Rattus norvegicus Tmcc2 Transmembrane and coiled-coil domain family 2

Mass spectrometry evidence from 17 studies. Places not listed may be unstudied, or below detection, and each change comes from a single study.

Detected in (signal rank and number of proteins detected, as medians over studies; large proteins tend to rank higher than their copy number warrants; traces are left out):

• blood [no. 840 of 1400 (1 study)]
• hippocampus [no. 1900 of 6800 (4 studies, 340 to 2500)]
• cerebellar white matter [no. 1700 of 4900 (1 study)]
• nucleus accumbens [no. 1900 of 4600 (1 study)]
• lung [no. 2400 of 7600 (2 studies, 1900 to 3000)]
• spinal cord [no. 2300 of 6900 (2 studies, 480 to 4200)]
• cerebellum molecular layer [no. 2000 of 5100 (1 study)]
• medial amygdala [no. 2900 of 4500 (1 study)]
• frontal cortex [no. 3600 of 6700 (1 study)]
• medial prefrontal cortex [no. 3100 of 4500 (1 study)]
• cortical neurons [no. 3200 of 4700 (1 study)]
• trigeminal ganglion [no. 3300 of 4800 (1 study)]
• right atrium [no. 4000 of 5700 (1 study)]

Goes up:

• membrane-enriched fraction of rat L6 myoblast cell line differentiated into myotubes | 3 days of differentiation vs undifferentiated myoblasts | 1.5× (n=3)
• membrane-enriched fraction of rat L6 myoblast cell line differentiated into myotubes | 7-day myotubes vs undifferentiated myoblasts | 2.6× (n=3)

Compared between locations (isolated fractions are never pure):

• Rattus norvegicus brain | synaptic vesicle fraction vs synaptosome fraction | 5.4× higher (n=3)
• Rattus norvegicus | lung vs kidney | quantified only in lung (n=4)